== rbsD (D-ribose pyranase) in Bacillus subtilis ==

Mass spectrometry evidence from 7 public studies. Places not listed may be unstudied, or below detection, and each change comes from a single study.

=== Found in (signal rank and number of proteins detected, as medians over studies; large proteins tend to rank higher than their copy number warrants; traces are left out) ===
spores	#230 of 1300 (1 study)
spores and germinating cells	#350 of 1500 (1 study)
cultured cells	#380 of 1600 (5 studies, 110 to 1000)

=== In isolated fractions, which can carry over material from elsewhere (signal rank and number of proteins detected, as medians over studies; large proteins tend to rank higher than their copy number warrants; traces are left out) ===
cultured cells, soluble fraction	#61 of 1700 (1 study)

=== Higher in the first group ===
rsbRA and rsbS stop codons with other stressosome component deletions vs wild type, untreated — Bacillus subtilis PY79 cells with stop codons in rsbRA and rsbS and deletion of other stressosome components vs Bacillus subtilis PY79 wild-type cells — 2.3× (n=3)
transition phase vs late exponential phase, wild type — Bacillus subtilis 168 cells grown in LB — 3.2× (n=4)
transition phase vs late exponential phase, ymcA deletion — Bacillus subtilis 168 cells grown in LB — 4.8× (n=4)
transition phase vs late exponential phase, (p)ppGpp0 mutant — Bacillus subtilis 168 cells grown in LB — 2.6× (n=4)
transition phase vs late exponential phase, (p)ppGpp0 ymcA double mutant — Bacillus subtilis 168 cells grown in LB — 3.1× (n=4)
ymcA deletion vs wild type, late exponential phase — Bacillus subtilis 168 cells grown in LB — 1.7× (n=4)

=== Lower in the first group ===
3% ethanol (60 min) vs untreated — Bacillus subtilis PY79 wild-type cells — 1.5× (n=3)
3% ethanol (60 min) vs untreated, in rsbRA/rsbS stop-codon strain — Bacillus subtilis PY79 cells with stop codons in rsbRA and rsbS and deletion of other stressosome components — 1.8× (n=3)
ymcA deletion vs (p)ppGpp0 parent, late exponential phase — Bacillus subtilis 168 cells grown in LB — 1.8× (n=4)